Angptl7, Angiopoietin-related protein 7, Mus musculus

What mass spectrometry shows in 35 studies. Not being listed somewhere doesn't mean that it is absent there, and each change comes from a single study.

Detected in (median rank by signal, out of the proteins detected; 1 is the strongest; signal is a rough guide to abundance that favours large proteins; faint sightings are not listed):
cornea — no. 150 of 1000 (2 studies, 130 to 160)
flexor digitorum brevis muscle — no. 230 of 1700 (1 study)
cornea (Mus musculus with Homo sapiens) — no. 160 of 830 (1 study)
lung fibroblasts — no. 710 of 7100 (1 study)
soleus muscle — no. 880 of 4200 (7 studies, 400 to 3100)
nucleus pulposus — no. 980 of 4300 (1 study)
forepaw — no. 690 of 1800 (1 study)
thoracic aorta — no. 1600 of 7900 (1 study)
tendon — no. 870 of 2300 (3 studies, 69 to 880)
urine — no. 850 of 1300 (2 studies, 420 to 1300)
muscle-tendon junction — no. 1400 of 3400 (1 study)
tibialis anterior muscle — no. 1300 of 2300 (2 studies, 1000 to 1500)
synovial fluid — no. 1300 of 2000 (1 study)
quadriceps muscle — no. 2100 of 4700 (2 studies)
aortic root — no. 1600 of 2400 (1 study)
peripheral nerve — no. 1800 of 2900 (1 study)
skeletal muscle — no. 2100 of 3800 (3 studies, 2000 to 2900)
gastrocnemius muscle — no. 2200 of 3400 (3 studies, 590 to 2800)
stomach — no. 3700 of 7100 (1 study)
large intestine — no. 3900 of 7300 (1 study)

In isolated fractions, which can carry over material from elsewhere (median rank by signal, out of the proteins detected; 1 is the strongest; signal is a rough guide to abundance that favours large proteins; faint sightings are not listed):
tail tendon, soluble fraction — no. 64 of 2600 (1 study)
tail tendon, high salt/SDS extract — no. 130 of 1100 (1 study)

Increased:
pexidartinib (PLX3397) microglia depletion vs untreated control, in cerebrospinal fluid of 3-month-old C57BL/6J mice: 2.3× (n=9)
14-week-old vs 4-week-old females, in paw skin (dermis and epidermis) of C57BL/6J mice: 2.3× (n=4)
corneal abrasion (18 h) vs basal, in Pax6+/+ mice, in tears of adult female mice: quantified only in Female WT abraded (n=5)

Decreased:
unilateral ureteral obstruction vs sham operation, in kidney of adult mice: quantified only in Sham (n=5)
450 mOsm/l medium vs 350 mOsm/l control, both at 37 °C, in quiescent primary lung fibroblasts from mice, grown to confluence in culture: 1.3× (n=2)
p300/CBP double knockout (day 3) vs wild type, in tibialis anterior skeletal muscle of adult mice: 1.5× (n=3)
oim/oim vs wild type, C57BL/6J background, in tail tendon of 18-week-old female C57BL/6J mice, high-salt and SDS extract fraction: 2.4× (n=3)

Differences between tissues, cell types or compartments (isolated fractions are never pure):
tendon vs muscle-tendon junction, in soleus muscle of mice, dissected into parts: 1.9× higher (n=4)